## Tc00.1047053510733.50 Uncharacterized protein in Trypanosoma cruzi [Q4D442]

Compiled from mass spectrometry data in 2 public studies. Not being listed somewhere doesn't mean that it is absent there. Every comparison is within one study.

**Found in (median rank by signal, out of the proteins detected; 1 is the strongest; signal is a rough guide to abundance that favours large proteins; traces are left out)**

* amastigotes — no. 320 of 4700 (1 study)
* cultured cells — no. 360 of 1900 (1 study)
* trypomastigotes — no. 640 of 3400 (1 study)
* cultured cells — no. 940 of 1900 (1 study)
* epimastigotes — no. 4000 of 7500 (1 study)

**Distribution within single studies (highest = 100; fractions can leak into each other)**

* amastigotes 100, trypomastigotes 59, epimastigotes 5

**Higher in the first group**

* amastigote vs epimastigote stage, in Trypanosoma cruzi CL Brener parasites: 18× (n=8)